== Effect of 0.39 µM isocyanide I16 on stationary-phase Staphylococcus aureus NCTC 8325 proteome ==

Stationary-phase Staphylococcus aureus NCTC 8325 was exposed to a low concentration of I16 and compared with cultures given 1% DMSO vehicle. I16 is a synthetic monoisonitrile antibiotic. It covalently binds active-site cysteines of the fatty acid elongation enzyme FabF and the glucosamine-6-phosphate synthase GlmS.

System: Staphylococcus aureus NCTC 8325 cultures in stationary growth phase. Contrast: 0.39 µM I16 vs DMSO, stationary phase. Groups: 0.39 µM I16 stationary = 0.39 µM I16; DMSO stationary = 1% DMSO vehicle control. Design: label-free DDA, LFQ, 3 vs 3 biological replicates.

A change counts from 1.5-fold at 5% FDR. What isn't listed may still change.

Of 1584 proteins tested, 7 were higher and 9 lower in “0.39 µM I16 stationary” than in “DMSO stationary”.

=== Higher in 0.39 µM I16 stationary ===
copA (Copper-exporting P-type ATPase): 2.5-fold; rot (HTH-type transcriptional regulator rot): 2.3-fold; psuG (Pseudouridine-5-phosphate glycosidase): 2.1-fold; SAOUHSC_00749 (Fe/B12 periplasmic-binding domain-containing protein): 1.8-fold; SAOUHSC_00074 (Periplasmic binding protein, putative): 1.7-fold; cobB (NAD-dependent protein deacetylase): 1.6-fold; SAOUHSC_02830 (D-lactate dehydrogenase): 1.6-fold.

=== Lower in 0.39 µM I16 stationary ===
SAOUHSC_00827 (Histidine phosphatase family protein): 3.7-fold; sspP (Staphopain A): 3.2-fold; SAOUHSC_00113 (Aldehyde-alcohol dehydrogenase): 2.1-fold; sarX (HTH-type transcriptional regulator SarX): 2.1-fold; SAOUHSC_02397 (ABC transporter, ATP-binding protein, putative): 2-fold; SAOUHSC_02840 (L-serine deaminase): 1.9-fold; SAOUHSC_00356 (PepSY domain-containing protein): 1.8-fold; SAOUHSC_00160 (MurR/RpiR family transcriptional regulator): 1.8-fold.
SAOUHSC_00466 (Putative 4-diphosphocytidyl-2-C-methyl-D-erythritol kinase): 1.7-fold.

Few proteins change at this dose. The copper exporter CopA and the virulence regulator Rot increase. Staphopain A and the regulator SarX decrease.